**Uqcrq – Cytochrome b-c1 complex subunit 8, Mus musculus [Q9CQ69] (entries 1 to 232 of 465)**

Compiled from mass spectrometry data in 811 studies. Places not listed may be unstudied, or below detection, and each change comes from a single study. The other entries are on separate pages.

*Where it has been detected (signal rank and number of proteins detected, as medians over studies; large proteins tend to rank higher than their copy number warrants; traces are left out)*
kidney tubules; no. 82 of 6100 (2 studies, 58 to 100)
muscle-tendon junction; no. 70 of 3400 (1 study)
adipose tissue; no. 100 of 6500 (1 study)
intestinal epithelial cells; no. 130 of 7300 (1 study)
cerebral microvessels; no. 94 of 2300 (1 study)
proximal colon; no. 170 of 5900 (1 study)
pancreatic cancer organoids; no. 160 of 5100 (1 study)
tendon; no. 140 of 3600 (1 study)
gastric epithelial cells; no. 160 of 4400 (1 study)
brown adipose tissue; no. 150 of 3800 (12 studies, middle half 120 to 470)
distal colon; no. 200 of 6000 (1 study)
hematopoietic progenitor cells; no. 220 of 6600 (1 study)
heart; no. 160 of 3400 (38 studies, middle half 110 to 230)
small intestine epithelium; no. 180 of 4200 (2 studies, 81 to 290)
intestinal crypts; no. 180 of 3800 (2 studies, 22 to 330)
heart infarct border zone; no. 160 of 2900 (1 study)
Purkinje cells; no. 160 of 2600 (1 study)
ileum; no. 250 of 6100 (1 study)
right ventricle; no. 240 of 4800 (4 studies, 79 to 340)
hippocampal CA pyramidal cell layer; no. 220 of 3800 (1 study)
left ventricle; no. 250 of 4700 (6 studies, 73 to 370)
sperm; no. 240 of 4200 (3 studies, 160 to 700)
skeletal muscle fibers; no. 140 of 1500 (3 studies, 64 to 140)
cardiomyocytes; no. 150 of 1600 (4 studies, 140 to 290)
type II pneumocytes; no. 150 of 1600 (1 study)
dentate gyrus granule cell layer; no. 230 of 3700 (1 study)
gastrocnemius muscle; no. 200 of 2700 (7 studies, 120 to 240)
olfactory bulb; no. 300 of 5200 (2 studies, 220 to 380)
tibialis anterior muscle; no. 190 of 1900 (4 studies, 95 to 270)
heart left ventricle; no. 230 of 2900 (7 studies, 220 to 920)
pelvis; no. 380 of 6100 (1 study)
gonadal white adipocytes; no. 440 of 7600 (1 study)
triceps brachii muscle; no. 220 of 2000 (1 study)
skeletal muscle; no. 290 of 3200 (17 studies, middle half 160 to 370)
spinal cord stem cell cultures; no. 360 of 4900 (1 study)
circle of Willis; no. 330 of 4000 (1 study)
kidney; no. 350 of 4600 (29 studies, middle half 220 to 790)
stomach; no. 450 of 7700 (3 studies, 250 to 680)
left atrium; no. 380 of 5300 (2 studies, 280 to 470)
soleus muscle; no. 270 of 2700 (9 studies, middle half 200 to 290)
intestinal villus; no. 170 of 1000 (1 study)
primary neurons; no. 390 of 5000 (2 studies, 230 to 550)
quadriceps muscle; no. 320 of 3100 (3 studies, 220 to 530)
intestine; no. 500 of 7600 (3 studies, 310 to 570)
forearm bone; no. 460 of 6400 (1 study)
brainstem; no. 410 of 5000 (2 studies, 320 to 500)
extensor digitorum longus muscle; no. 340 of 3400 (2 studies, 260 to 440)
J774A.1 cells; no. 470 of 5900 (1 study)
small intestine; no. 480 of 6000 (2 studies, 440 to 520)
cerebellum; no. 360 of 3400 (13 studies, middle half 260 to 450)
MEF cells; no. 450 of 5100 (1 study)
frontal cortex; no. 420 of 4200 (3 studies, 340 to 950)
calvaria; no. 450 of 4600 (1 study)
pluripotent stem cells; no. 570 of 7000 (1 study)
Neuro-2a cells; no. 490 of 5200 (4 studies, 200 to 1000)
pancreatic epithelial cells; no. 500 of 5400 (1 study)
subcutaneous adipose tissue; no. 540 of 6200 (2 studies, 200 to 890)
spinal cord; no. 400 of 3300 (5 studies, 260 to 1000)
colon epithelium (Mus musculus with Citrobacter rodentium); no. 550 of 6300 (1 study)
cultured microglia; no. 590 of 7000 (1 study)
cardiac outflow tract; no. 560 of 6200 (1 study)
rectus femoris muscle; no. 370 of 2700 (1 study)
small cell lung cancer cells; no. 550 of 5700 (1 study)
marginal zone B cells; no. 500 of 4900 (1 study)
glomerulus; no. 470 of 4200 (5 studies, 350 to 2200)
splenic marginal zone B cells; no. 510 of 4900 (1 study)
prostate; no. 410 of 3100 (2 studies, 320 to 490)
cecum; no. 490 of 4200 (1 study)
striatum; no. 540 of 4600 (10 studies, middle half 450 to 780)
cerebral cortex; no. 530 of 4400 (16 studies, middle half 380 to 850)
motor cortex; no. 360 of 2100 (1 study)
hypothalamus; no. 500 of 3900 (9 studies, middle half 310 to 650)
hippocampus; no. 510 of 4100 (48 studies, middle half 350 to 870)
somatosensory cortex; no. 130 of 250 (1 study)
spinal cord macrophages; no. 740 of 8400 (1 study)
γδT17 cells; no. 640 of 6100 (1 study)
right atrium; no. 620 of 5500 (2 studies, 310 to 920)
immortalized bone marrow-derived macrophages; no. 610 of 4300 (4 studies, 500 to 1500)
corpus callosum; no. 670 of 5100 (2 studies, 530 to 800)
brain; no. 640 of 4700 (44 studies, middle half 330 to 1000)
colon epithelial cells; no. 650 of 4700 (5 studies, 140 to 2500)
large intestine; no. 810 of 7300 (1 study)
aortic root; no. 480 of 2400 (1 study)
cortical neurons; no. 720 of 5500 (7 studies, 490 to 1500)
cortex; no. 640 of 4200 (3 studies, 410 to 740)
Y1 cells; no. 570 of 3400 (1 study)
pancreas; no. 850 of 7400 (2 studies, 620 to 1100)
bone marrow; no. 660 of 4400 (4 studies, 460 to 1400)
intestinal organoids; no. 670 of 4600 (3 studies, 560 to 770)
brain endothelial cells; no. 610 of 3700 (6 studies, 260 to 2400)
colon absorptive progenitor cells; no. 410 of 1600 (1 study)
mIMCD-3 cells; no. 720 of 5100 (2 studies, 510 to 920)
liver; no. 680 of 4500 (92 studies, middle half 460 to 1000)
jejunum; no. 750 of 5400 (3 studies, 280 to 1100)
muscle; no. 610 of 3500 (3 studies, 190 to 660)
diaphragm; no. 820 of 6100 (1 study)
femur; no. 640 of 3700 (2 studies, 570 to 710)
GT1-7 cells; no. 640 of 3700 (1 study)
colon enterocytes; no. 410 of 1500 (1 study)
ventral tegmental area; no. 610 of 3200 (1 study)
heart endothelial cells; no. 310 of 820 (1 study)
visceral adipose tissue; no. 860 of 6300 (2 studies, 270 to 1500)
embryonic cerebral cortex; no. 860 of 6200 (2 studies, 380 to 1300)
pancreatic cancer cells; no. 920 of 7100 (1 study)
thoracic aorta; no. 730 of 4400 (2 studies, 390 to 1100)
epididymal white adipose tissue; no. 760 of 4800 (5 studies, 430 to 2300)
microglia; no. 860 of 6100 (8 studies, middle half 800 to 1200)
superior mesenteric artery; no. 550 of 2400 (1 study)
aorta; no. 710 of 4000 (4 studies, 440 to 1100)
thalamus; no. 1100 of 8800 (1 study)
osteoclasts; no. 670 of 3400 (1 study)
bone marrow-derived dendritic cells (Mus musculus with Murine coronavirus); no. 580 of 2600 (1 study)
late 2-cell embryo; no. 830 of 5200 (2 studies, 540 to 1100)
skin; no. 580 of 2600 (3 studies, 560 to 1500)
late 1-cell embryo; no. 840 of 5200 (2 studies, 570 to 1100)
nucleus accumbens; no. 510 of 1900 (3 studies, 400 to 2200)
lung; no. 860 of 5400 (16 studies, middle half 570 to 1400)
back skin dermis; no. 510 of 1900 (1 study)
colon; no. 690 of 3400 (11 studies, middle half 580 to 840)
subcutaneous white adipose tissue; no. 950 of 6100 (3 studies, 510 to 1400)
MII oocytes; no. 890 of 5200 (2 studies, 660 to 1100)
bone marrow inflammatory monocytes; no. 1000 of 6700 (1 study)
ear dermis; no. 550 of 2000 (1 study)
colon crypt stem cells; no. 500 of 1600 (1 study)
kidney cortex; no. 510 of 1700 (1 study)
dentate gyrus; no. 770 of 3800 (2 studies, 740 to 800)
colon (Mus musculus with Citrobacter rodentium); no. 870 of 4700 (1 study)
hepatoma cells; no. 1200 of 8600 (1 study)
spleen; no. 1100 of 7000 (10 studies, middle half 820 to 1500)
oocytes; no. 780 of 3600 (4 studies, 290 to 1800)
trachea; no. 460 of 1300 (1 study)
bone marrow-derived macrophages; no. 1000 of 6200 (8 studies, middle half 710 to 2500)
medial prefrontal cortex; no. 630 of 2400 (1 study)
AML12 cells; no. 830 of 4100 (3 studies, 180 to 2900)
MIN6 cells; no. 990 of 5600 (2 studies, 730 to 1200)
intestinal smooth muscle; no. 410 of 960 (1 study)
embryonic heart ventricle; no. 300 of 500 (1 study)
primary myoblasts; no. 960 of 5000 (2 studies, 470 to 1400)
cancer-associated fibroblasts; no. 1000 of 5500 (1 study)
thymus; no. 1200 of 7800 (3 studies, 1200 to 1300)
retina; no. 850 of 3800 (14 studies, middle half 620 to 960)
morula; no. 930 of 4300 (2 studies, 630 to 1200)
submandibular gland; no. 880 of 3900 (1 study)
BMA3.1A7 cells; no. 1100 of 5500 (1 study)
prefrontal cortex; no. 1100 of 5600 (4 studies, 590 to 1500)
sciatic nerve; no. 1200 of 6700 (4 studies, 690 to 1800)
kidney medullary cells; no. 970 of 4200 (1 study)
dorsal root ganglion; no. 1300 of 7900 (3 studies, 650 to 2800)
colon secretory progenitor cells; no. 520 of 1100 (1 study)
EpH4 cells; no. 650 of 1800 (1 study)
bone marrow monocytes; no. 980 of 4100 (1 study)
spermatocytes; no. 1300 of 7000 (1 study)
hepatocytes; no. 1300 of 6600 (3 studies, 200 to 1600)
LM3 cells; no. 1200 of 5800 (1 study)
induced regulatory T cells; no. 960 of 3800 (1 study)
CD4+ T cells; no. 1300 of 6600 (8 studies, middle half 890 to 2000)
alveolar type 2 cells; no. 960 of 3700 (1 study)
macrophages; no. 1200 of 5500 (2 studies, 1000 to 1300)
lung neutrophils; no. 980 of 3800 (1 study)
glomeruli; no. 1600 of 9700 (1 study)
fetal liver HSPCs; no. 990 of 3800 (1 study)
splenic red pulp macrophages; no. 1300 of 6400 (1 study)
testis; no. 1200 of 5500 (8 studies, middle half 840 to 2000)
mesangial cells; no. 950 of 3500 (1 study)
hippocampal graft (Homo sapiens with Mus musculus); no. 1400 of 7600 (1 study)
blood basophils; no. 990 of 3700 (1 study)
naive CD4+ T cells; no. 910 of 3100 (1 study)
Paneth cells; no. 1100 of 4600 (1 study)
leukemia stem cells; no. 1300 of 6100 (2 studies, 490 to 2100)
preosteoclasts; no. 1300 of 5600 (1 study)
spleen B cells; no. 1300 of 5900 (2 studies, 1200 to 1400)
4-cell embryo; no. 1000 of 3600 (2 studies, 650 to 1400)
immortalized macrophages; no. 1000 of 3400 (2 studies, 360 to 1600)
Hoxb8-derived macrophages; no. 1200 of 5100 (2 studies, 950 to 1500)
cultured hippocampal neurons; no. 1100 of 4400 (1 study)
spinal cord neural stem cells; no. 1300 of 5400 (1 study)
BV-2 cells; no. 1400 of 6000 (5 studies, 700 to 2000)
ovary; no. 1400 of 6900 (2 studies, 1000 to 1900)
astrocytes; no. 1400 of 6800 (2 studies, 910 to 2000)
back skin; no. 1100 of 3600 (1 study)
Ba/F3 cells; no. 1300 of 5300 (2 studies, 1200 to 1400)
T cells; no. 1400 of 6100 (3 studies, 1100 to 1500)
8-cell embryo; no. 1100 of 3900 (2 studies, 680 to 1600)
hippocampal neurons; no. 1500 of 7300 (2 studies, 1200 to 1900)
neural retina; no. 1400 of 6200 (2 studies, 1400 to 1500)
Hoxb8 progenitor cells; no. 1300 of 4800 (1 study)
C2C12 myotubes; no. 1100 of 3700 (4 studies, 130 to 1900)
spermatogonia; no. 1400 of 5900 (2 studies, 1300 to 1500)
Hoxb8-derived neutrophils; no. 1200 of 3900 (1 study)
CGR8 cells; no. 1500 of 6000 (1 study)
lung tumor; no. 1300 of 5000 (2 studies, 570 to 2100)
alveolar macrophages; no. 1200 of 4000 (1 study)
embryo; no. 1400 of 5400 (2 studies, 640 to 2200)
Paneth cells (Mus musculus with Salmonella enterica); no. 1300 of 4600 (1 study)
flexor digitorum brevis muscle; no. 800 of 1700 (1 study)
Th17 cells; no. 1300 of 4600 (2 studies, 1300 to 1400)
activated B cells; no. 1700 of 7800 (2 studies, 1400 to 2100)
hippocampal slice culture; no. 830 of 1800 (1 study)
B16 cells; no. 1500 of 5600 (1 study)
pancreatic islets; no. 1700 of 7200 (4 studies, 720 to 3400)
Pfa1 embryonic fibroblasts; no. 880 of 1900 (1 study)
Hepa 1-6 cells; no. 1600 of 6100 (2 studies, 1400 to 1800)
cortico-hippocampal neurons; no. 1300 of 3800 (1 study)
gonadal adipose tissue; no. 1600 of 6400 (1 study)
granulosa cells; no. 1200 of 3200 (1 study)
blood myeloid cells; no. 1600 of 6000 (1 study)
peritoneal exudate cells; no. 1400 of 4700 (1 study)
peritoneal macrophages; no. 1700 of 6800 (1 study)
cecal submucosal edema; no. 940 of 2100 (1 study)
round spermatids; no. 1600 of 6100 (2 studies, 620 to 2700)
intestinal crypt (Paneth cell-enriched); no. 660 of 1000 (1 study)
posterior presomitic mesoderm; no. 1800 of 7400 (1 study)
neuroblastoma tumor; no. 1900 of 8200 (2 studies, 1800 to 2000)
lens; no. 1200 of 3100 (2 studies)
CD8+ T cells; no. 1700 of 6700 (12 studies, middle half 1200 to 2500)
anterior presomitic mesoderm; no. 1800 of 7500 (1 study)
paw skin; no. 1800 of 6900 (2 studies, 1700 to 1800)
embryonic stem cells; no. 1500 of 4900 (23 studies, middle half 1000 to 1800)
somites; no. 1900 of 7500 (1 study)
MutuDC cells; no. 1800 of 6400 (1 study)
RAW264.7 cells; no. 1600 of 5100 (4 studies, 530 to 1800)
neural stem cells; no. 1400 of 4000 (3 studies, 1300 to 1400)
podocytes; no. 1300 of 3500 (1 study)
ileum (Mus musculus with Schistosoma mansoni); no. 740 of 1100 (1 study)
bEnd.3 cells; no. 1600 of 5300 (2 studies, 1500 to 1800)
embryonic fibroblasts; no. 1500 of 4700 (23 studies, middle half 1100 to 2000)
sublingual gland; no. 1400 of 3900 (1 study)
blood progenitor cells; no. 2100 of 8300 (1 study)
B cells; no. 1800 of 6000 (3 studies, 1100 to 5200)
LSK hematopoietic stem and progenitor cells; no. 900 of 1500 (1 study)
metaphase II oocytes; no. 940 of 1600 (1 study)
gastruloids; no. 1700 of 5000 (1 study)